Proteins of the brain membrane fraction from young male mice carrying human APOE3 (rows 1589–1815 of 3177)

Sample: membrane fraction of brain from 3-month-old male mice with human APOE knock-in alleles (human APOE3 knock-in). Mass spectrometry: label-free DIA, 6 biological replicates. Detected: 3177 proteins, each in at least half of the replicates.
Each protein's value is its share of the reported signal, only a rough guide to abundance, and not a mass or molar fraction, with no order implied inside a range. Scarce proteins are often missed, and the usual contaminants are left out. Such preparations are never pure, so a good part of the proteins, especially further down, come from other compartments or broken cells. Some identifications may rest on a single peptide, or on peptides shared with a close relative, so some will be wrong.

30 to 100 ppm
Alanine--tRNA ligase, cytoplasmic (Aars1): usual location: cytoplasm and nucleus; ATP-dependent translocase ABCB1 (Abcb1a): usual location: cell membrane and apical cell membrane; Broad substrate specificity ATP-binding cassette transporter ABCG2 (Abcg2): usual location: cell membrane and apical cell membrane; Monoacylglycerol lipase ABHD6 (Abhd6): usual location: late endosome membrane and lysosome; Acyl-coenzyme A thioesterase 2, mitochondrial (Acot2): usual location: mitochondrion; Peroxisomal acyl-coenzyme A oxidase 1 (Acox1): usual location: peroxisome; Low molecular weight phosphotyrosine protein phosphatase (Acp1): usual location: cytoplasm; Acylphosphatase-1 (Acyp1); Adenylate cyclase type 9 (Adcy9): usual location: cell membrane; 1-acyl-sn-glycerol-3-phosphate acyltransferase alpha (Agpat1): usual location: endoplasmic reticulum; Aldo-keto reductase family 1 member B1 (Akr1b1): usual location: cytoplasm; Delta-1-pyrroline-5-carboxylate synthase (Aldh18a1): usual location: mitochondrion; Delta-1-pyrroline-5-carboxylate dehydrogenase, mitochondrial (Aldh4a1): usual location: mitochondrion; Anillin (Anln): usual location: nucleus and cytoplasm; AP-1 complex subunit mu-1 (Ap1m1): usual location: Golgi and cytoplasmic vesicle; DNA repair nuclease/redox regulator APEX1 (Apex1): usual location: nucleus and nucleolus.
Apoptosis inhibitor 5 (Api5): usual location: nucleus and cytoplasm; Apolipoprotein E (Apoe): usual location: secreted and extracellular space; Coatomer subunit delta (Arcn1): usual location: cytoplasm and Golgi; Rho GTPase-activating protein 26 (Arhgap26): usual location: cell junction and focal adhesion; Rho GTPase-activating protein 32 (Arhgap32): usual location: postsynaptic density and cell projection; Rho guanine nucleotide exchange factor 9 (Arhgef9): usual location: cytoplasm and postsynaptic density; Aspartoacylase (Aspa): usual location: cytoplasm and nucleus; Astrotactin-1 (Astn1): usual location: cell membrane and perikaryon; Bifunctional purine biosynthesis protein ATIC (Atic): usual location: cytoplasm and cytosol; BCAS3 microtubule associated cell migration factor (Bcas3): usual location: nucleus and cytoplasm; BMP-2-inducible protein kinase (Bmp2k): usual location: nucleus; Serine/threonine-protein kinase BRSK2 (Brsk2): usual location: cytoplasm and cytoskeleton; Mitotic checkpoint protein BUB3 (Bub3): usual location: nucleus and chromosome; Carbonic anhydrase-related protein (Ca8); Calmodulin-regulated spectrin-associated protein 1 (Camsap1): usual location: cytoplasm and cytoskeleton; Calpain-5 (Capn5).
Calpain small subunit 1 (Capns1): usual location: cytoplasm and cell membrane; F-actin-capping protein subunit alpha-1 (Capza1): usual location: cytoplasm and cytoskeleton; Coiled-coil domain-containing protein 127 (Ccdc127); Coiled-coil domain-containing protein 136 (Ccdc136): usual location: cytoplasmic vesicle and secretory vesicle; Hsp90 co-chaperone Cdc37 (Cdc37): usual location: cytoplasm; Serine/threonine-protein kinase MRCK alpha (Cdc42bpa): usual location: cytoplasm and cell projection; Cdc42 effector protein 1 (Cdc42ep1): usual location: endomembrane system and cytoplasm; Centrosomal protein of 170 kDa protein B (Cep170b): usual location: cytoplasm and cytoskeleton; Cold-inducible RNA-binding protein (Cirbp): usual location: nucleus and nucleoplasm; CAP-Gly domain-containing linker protein 2 (Clip2): usual location: cytoplasm and cytoskeleton; Calmin (Clmn): usual location: membrane and cytoplasm; Contactin-4 (Cntn4): usual location: cell membrane and secreted; COP9 signalosome complex subunit 4 (Cops4): usual location: cytoplasm and nucleus; COP9 signalosome complex subunit 8 (Cops8): usual location: cytoplasm and nucleus; Carboxypeptidase E (Cpe): usual location: cytoplasmic vesicle and secretory vesicle; Cleavage and polyadenylation specificity factor subunit 7 (Cpsf7): usual location: nucleus and cytoplasm.
Carnitine O-palmitoyltransferase 2, mitochondrial (Cpt2): usual location: mitochondrion; Cathepsin D (Ctsd): usual location: lysosome and melanosome; Cullin-3 (Cul3): usual location: nucleus and Golgi; Disheveled-associated activator of morphogenesis 2 (Daam2); Protein DEK (Dek): usual location: nucleus; Desmin (Des): usual location: cytoplasm and myofibril; ATP-dependent RNA helicase DHX15 (Dhx15): usual location: nucleus and nucleolus; DnaJ homolog subfamily B member 11 (Dnajb11): usual location: endoplasmic reticulum; DnaJ homolog subfamily B member 2 (Dnajb2): usual location: cytoplasm and nucleus; Aspartyl aminopeptidase (Dnpep): usual location: cytoplasm; Enoyl-CoA delta isomerase 2 (Eci2): usual location: mitochondrion and peroxisome; Eukaryotic translation initiation factor 3 subunit I (Eif3i): usual location: cytoplasm; EARP and GARP complex-interacting protein 1 (Eipr1): usual location: Golgi; Protein phosphatase 1 regulatory subunit 29 (Elfn2): usual location: membrane; Engulfment and cell motility protein 2 (Elmo2): usual location: cytoplasm and cytosol; Elongin-C (Eloc): usual location: nucleus.
Embigin (Emb): usual location: cell membrane and synapse; ER membrane protein complex subunit 2 (Emc2): usual location: endoplasmic reticulum; ER membrane protein complex subunit 3 (Emc3): usual location: endoplasmic reticulum; Endoplasmic reticulum membrane protein complex subunit 7 (Emc7): usual location: endoplasmic reticulum; Protein 4.1 (Epb41): usual location: nucleus and cytoplasm; Mammalian ependymin-related protein 1 (Epdr1): usual location: lysosome and secreted; Ephrin type-B receptor 2 (Ephb2): usual location: cell membrane and cell projection; Endoplasmic reticulum-Golgi intermediate compartment protein 1 (Ergic1): usual location: endoplasmic reticulum and Golgi; Endoplasmic reticulum metallopeptidase 1 (Ermp1): usual location: endoplasmic reticulum; Exocyst complex component 4 (Exoc4): usual location: midbody and midbody ring; Fatty-acid amide hydrolase 1 (Faah): usual location: endoplasmic reticulum and Golgi; FAS-associated factor 2 (Faf2): usual location: cytoplasm and lipid droplet; Fibulin-5 (Fbln5): usual location: secreted and extracellular space; Peptidyl-prolyl cis-trans isomerase FKBP1B (Fkbp1b): usual location: cytoplasm and sarcoplasmic reticulum; DOMON domain-containing protein FRRS1L (Frrs1l): usual location: cell membrane and synapse; UAP56-interacting factor (Fyttd1): usual location: nucleus and nucleoplasm.
Ras GTPase-activating protein-binding protein 2 (G3bp2): usual location: cytoplasm and stress granule; Gamma-aminobutyric acid receptor-associated protein-like 2 (Gabarapl2): usual location: cytoplasmic vesicle and autophagosome; Lysophospholipase D GDPD1 (Gdpd1): usual location: cytoplasm and membrane; Golgi apparatus protein 1 (Glg1): usual location: cell membrane and Golgi; GMP synthase [glutamine-hydrolyzing] (Gmps): usual location: cytoplasm and cytosol; Guanine nucleotide-binding protein-like 1 (Gnl1); Golgin subfamily A member 7 (Golga7): usual location: Golgi; G-protein coupled receptor 37-like 1 (Gpr37l1): usual location: cell membrane and cell projection; COP9 signalosome complex subunit 1 (Gps1): usual location: cytoplasm and nucleus; Glutathione peroxidase 1 (Gpx1): usual location: cytoplasm and mitochondrion; Glyoxylate reductase/hydroxypyruvate reductase (Grhpr); Glutamate receptor 4 (Gria4): usual location: cell membrane and postsynaptic cell membrane; GRIP1-associated protein 1 (Gripap1): usual location: early endosome membrane and recycling endosome membrane; Histone H2A type 2-B (H2ac21): usual location: nucleus and chromosome; Potassium/sodium hyperpolarization-activated cyclic nucleotide-gated channel 1 (Hcn1): usual location: cell membrane; Huntingtin-interacting protein 1-related protein (Hip1r): usual location: cytoplasm and perinuclear region.
Hexokinase HKDC1 (Hkdc1): usual location: cytoplasm and mitochondrion; (3R)-3-hydroxyacyl-CoA dehydrogenase (Hsd17b8): usual location: mitochondrion; Inositol polyphosphate-4-phosphatase type I A (Inpp4a): usual location: early endosome membrane and recycling endosome membrane; Kelch repeat and BTB domain-containing protein 11 (Kbtbd11); Voltage-gated potassium channel subunit beta-1 (Kcnab1): usual location: cytoplasm and membrane; A-type voltage-gated potassium channel KCND2 (Kcnd2): usual location: cell membrane and cell projection; KH domain-containing, RNA-binding, signal transduction-associated protein 3 (Khdrbs3): usual location: nucleus; UPF0606 protein KIAA1549 (Kiaa1549): usual location: membrane and cell projection; Kinesin-like protein KIF21A (Kif21a): usual location: cytoplasm and cytoskeleton; Laminin subunit alpha-5 (Lama5): usual location: secreted and extracellular space; Lethal(2) giant larvae protein homolog 1 (Llgl1): usual location: early endosome membrane and Golgi; Volume-regulated anion channel subunit LRRC8A (Lrrc8a): usual location: cell membrane and lysosome; MAP kinase-activating death domain protein (Madd): usual location: cell membrane and cytoplasm; Mitogen-activated protein kinase 3 (Mapk3): usual location: cytoplasm and nucleus; C-Jun-amino-terminal kinase-interacting protein 3 (Mapk8ip3): usual location: cytoplasm and Golgi; Microtubule-associated protein RP/EB family member 2 (Mapre2): usual location: cytoplasm and cytoskeleton.
Methylcrotonoyl-CoA carboxylase subunit alpha, mitochondrial (Mccc1): usual location: mitochondrion; MICOS complex subunit MIC13 (Micos13): usual location: mitochondrion; Calcium uptake protein 3, mitochondrial (Micu3): usual location: mitochondrion; MAGUK p55 subfamily member 3 (Mpp3): usual location: apical cell membrane and cell membrane; 3-mercaptopyruvate sulfurtransferase (Mpst): usual location: cytoplasm and mitochondrion; Ribosome-recycling factor, mitochondrial (Mrrf): usual location: mitochondrion; Moesin (Msn): usual location: cell membrane and cytoplasm; Mitochondrial fission regulator 1-like (Mtfr1l): usual location: mitochondrion; C-1-tetrahydrofolate synthase, cytoplasmic (Mthfd1): usual location: cytoplasm; Protein MTSS 1 (Mtss1): usual location: cytoplasm and cytoskeleton; Protein MTSS 2 (Mtss2): usual location: cytoplasm and cell projection; Nucleosome assembly protein 1-like 4 (Nap1l4): usual location: nucleus and cytoplasm; NAD(P)H-hydrate epimerase (Naxe): usual location: mitochondrion and secreted; BOS complex subunit NCLN (Ncln): usual location: endoplasmic reticulum; NADH dehydrogenase [ubiquinone] 1 alpha subcomplex assembly factor 3 (Ndufaf3): usual location: nucleus and mitochondrion; N-terminal EF-hand calcium-binding protein 2 (Necab2): usual location: cytoplasm and cell projection.
Nectin-1 (Nectin1): usual location: cell membrane and cell junction; E3 ubiquitin-protein ligase NEDD4-like (Nedd4l): usual location: cytoplasm and Golgi; Neurofibromin (Nf1): usual location: nucleus and nucleolus; Cysteine desulfurase (Nfs1): usual location: mitochondrion; Nidogen-1 (Nid1): usual location: secreted and extracellular space; Nucleolar protein 56 (Nop56): usual location: nucleus and nucleolus; 5'(3')-deoxyribonucleotidase, cytosolic type (Nt5c): usual location: cytoplasm; Nuclear migration protein nudC (Nudc): usual location: cytoplasm and cytoskeleton; Nuclear pore complex protein Nup155 (Nup155): usual location: nucleus and nuclear pore complex; Bifunctional phosphoribosylaminoimidazole carboxylase/phosphoribosylaminoimidazole succinocarboxamide synthetase (Paics); 3-phosphoinositide-dependent protein kinase 1 (Pdpk1): usual location: cytoplasm and nucleus; Peflin (Pef1): usual location: cytoplasm and endoplasmic reticulum; 6-phosphogluconate dehydrogenase, decarboxylating (Pgd): usual location: cytoplasm; Phosphoglucomutase-1 (Pgm1): usual location: cytoplasm; Glycerol-3-phosphate phosphatase (Pgp); Phosphatidylinositol 5-phosphate 4-kinase type-2 alpha (Pip4k2a): usual location: cell membrane and nucleus.
Phosphatidylinositol 5-phosphate 4-kinase type-2 beta (Pip4k2b): usual location: endoplasmic reticulum and cell membrane; Plexin-B1 (Plxnb1): usual location: cell membrane; Mitochondrial-processing peptidase subunit alpha (Pmpca): usual location: mitochondrion; Serine/threonine-protein phosphatase 2A 56 kDa regulatory subunit gamma isoform (Ppp2r5c): usual location: nucleus and chromosome; Serine/threonine-protein phosphatase 5 (Ppp5c): usual location: nucleus and cytoplasm; Protein kinase C alpha type (Prkca): usual location: cytoplasm and cell membrane; Protein kinase C epsilon type (Prkce): usual location: cytoplasm and cytoskeleton; Pre-mRNA-processing-splicing factor 8 (Prpf8): usual location: nucleus; Proline-rich protein 7 (Prr7): usual location: cell membrane and postsynaptic cell membrane; Proteasome subunit alpha type-4 (Psma4): usual location: cytoplasm and nucleus; Proteasome subunit beta type-5 (Psmb5): usual location: cytoplasm and nucleus; 26S proteasome regulatory subunit 4 (Psmc1): usual location: cytoplasm and nucleus; 26S proteasome regulatory subunit 7 (Psmc2): usual location: cytoplasm; 26S proteasome regulatory subunit 6A (Psmc3): usual location: cytoplasm and nucleus; 26S proteasome regulatory subunit 10B (Psmc6): usual location: cytoplasm and nucleus; 26S proteasome non-ATPase regulatory subunit 1 (Psmd1).
Prostaglandin-H2 D-isomerase (Ptgds): usual location: rough endoplasmic reticulum and nucleus; Protein-tyrosine kinase 2-beta (Ptk2b): usual location: cytoplasm and perinuclear region; Phosphatidylglycerophosphatase and protein-tyrosine phosphatase 1 (Ptpmt1): usual location: mitochondrion; Receptor-type tyrosine-protein phosphatase kappa (Ptprk): usual location: membrane; Rab11 family-interacting protein 5 (Rab11fip5): usual location: cytoplasm and recycling endosome membrane; Ras-related protein Rab-4B (Rab4b): usual location: cell membrane and early endosome membrane; Ras-related protein Rab-9B (Rab9b): usual location: cell membrane and cytoplasmic vesicle; Regulator of G-protein signaling 20 (Rgs20): usual location: membrane and nucleus; Regulator of G-protein signaling 6 (Rgs6): usual location: cytoplasm and cytosol; Small ribosomal subunit protein eS12 (Rps12): usual location: nucleus and nucleolus; Ribosome-binding protein 1 (Rrbp1): usual location: endoplasmic reticulum; RuvB-like 1 (Ruvbl1): usual location: nucleus and nucleoplasm; Protein transport protein Sec23A (Sec23a): usual location: cytoplasmic vesicle and copii-coated vesicle membrane; Leukocyte elastase inhibitor A (Serpinb1a): usual location: secreted and cytoplasm; Seizure 6-like protein 2 (Sez6l2): usual location: cell membrane and endoplasmic reticulum; Splicing factor 3B subunit 1 (Sf3b1): usual location: nucleus.
Splicing factor 3B subunit 2 (Sf3b2): usual location: nucleus; SH3 domain-binding glutamic acid-rich-like protein 3 (Sh3bgrl3): usual location: cytoplasm and cytosol; SH3 domain-containing kinase-binding protein 1 (Sh3kbp1): usual location: cytoplasm and cytoskeleton; Solute carrier family 12 member 6 (Slc12a6): usual location: cell membrane and basolateral cell membrane; Monocarboxylate transporter 1 (Slc16a1): usual location: cell membrane and basolateral cell membrane; Sodium-dependent phosphate transporter 2 (Slc20a2): usual location: cell membrane and apical cell membrane; Sodium/potassium/calcium exchanger 4 (Slc24a4): usual location: cell membrane and cytoplasm; Mitochondrial dicarboxylate carrier (Slc25a10): usual location: mitochondrion; Long-chain fatty acid transport protein 1 (Slc27a1): usual location: cell membrane and mitochondrion; Proton-coupled zinc antiporter SLC30A9, mitochondrial (Slc30a9): usual location: mitochondrion and nucleus; Choline transporter-like protein 2 (Slc44a2): usual location: cell membrane and mitochondrion; Sodium-dependent proline transporter (Slc6a7): usual location: synaptic cell membrane; Solute carrier family 7 member 14 (Slc7a14): usual location: lysosome; Small nuclear ribonucleoprotein Sm D1 (Snrpd1): usual location: cytoplasm and cytosol; Alpha-1-syntrophin (Snta1): usual location: cell membrane and sarcolemma; Sepiapterin reductase (Spr): usual location: cytoplasm.
SLIT-ROBO Rho GTPase-activating protein 2 (Srgap2): usual location: cell membrane and cell projection; Signal recognition particle receptor subunit beta (Srprb): usual location: endoplasmic reticulum; Serine/arginine repetitive matrix protein 2 (Srrm2): usual location: nucleus; Serrate RNA effector molecule homolog (Srrt): usual location: nucleus and nucleoplasm; Signal transducing adapter molecule 1 (Stam): usual location: cytoplasm and early endosome membrane; Striatin-interacting protein 1 (Strip1): usual location: cytoplasm; Striatin-3 (Strn3): usual location: cytoplasm and membrane; E3 ubiquitin-protein ligase CHIP (Stub1): usual location: cytoplasm and nucleus; Protein stum homolog (Stum): usual location: membrane; Syntaxin-6 (Stx6): usual location: Golgi and recycling endosome membrane; Syntaxin-binding protein 3 (Stxbp3): usual location: cytoplasm and cytosol; Transaldolase (Taldo1): usual location: nucleus and cytoplasm; Threonine synthase-like 1 (Thnsl1); Tubulointerstitial nephritis antigen-like (Tinagl1): usual location: secreted; Toll-like receptor 13 (Tlr13): usual location: endosome membrane; Transmembrane protein 160 (Tmem160): usual location: mitochondrion.
Transmembrane protein 205 (Tmem205): usual location: membrane; Thioredoxin-related transmembrane protein 1 (Tmx1): usual location: endoplasmic reticulum and mitochondrion; Traf2 and NCK-interacting protein kinase (Tnik): usual location: nucleus and cytoplasm; Transportin-2 (Tnpo2): usual location: cytoplasm and nucleus; Translationally-controlled tumor protein (Tpt1): usual location: cytoplasm; E3 ubiquitin-protein ligase TRIM9 (Trim9): usual location: cytoplasm and cell projection; Tetraspanin-9 (Tspan9): usual location: membrane; Tubulin beta-1 chain (Tubb1): usual location: cytoplasm and cytoskeleton; E3 ubiquitin-protein ligase UBR4 (Ubr4): usual location: cytoplasm and cytoskeleton; Protein VAC14 homolog (Vac14): usual location: endosome membrane and microsome membrane; Vascular cell adhesion protein 1 (Vcam1): usual location: cell membrane and secreted; Vacuolar protein sorting-associated protein 26A (Vps26a): usual location: cytoplasm and endosome membrane; Vacuolar protein sorting-associated protein 51 homolog (Vps51): usual location: Golgi and recycling endosome; Vacuolar protein sorting-associated protein 52 homolog (Vps52): usual location: Golgi and endosome membrane; WD repeat-containing protein 13 (Wdr13): usual location: nucleus; WD repeat-containing protein 48 (Wdr48): usual location: nucleus and cytoplasm.
XK-related protein 4 (Xkr4): usual location: cell membrane; Tyrosine--tRNA ligase, cytoplasmic (Yars1): usual location: cytoplasm and nucleus; Zinc finger RNA-binding protein (Zfr): usual location: nucleus and cytoplasm.